**Drosophila melanogaster Tsp29Fa Tetraspanin [Q9VLH1]**

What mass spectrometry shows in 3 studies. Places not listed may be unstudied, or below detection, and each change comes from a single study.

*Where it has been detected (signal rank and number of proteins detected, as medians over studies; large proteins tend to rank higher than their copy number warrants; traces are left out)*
  prepupa; #1400 of 6900 (1 study)
  larva; #1400 of 5100 (2 studies, 740 to 2000)

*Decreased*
  P. entomophila infection (16 h) vs uninfected, in dissected guts of adult male Drosophila melanogaster: 2.1x (n=5)
  P. entomophila infection (16 h) vs uninfected, in dissected guts of adult female Drosophila melanogaster: 2.9x (n=5)
  POLγ exonuclease-deficient mtDNA mutator vs tamas wild-type control, in whole third instar Drosophila melanogaster larvae: 1.5x (n=4)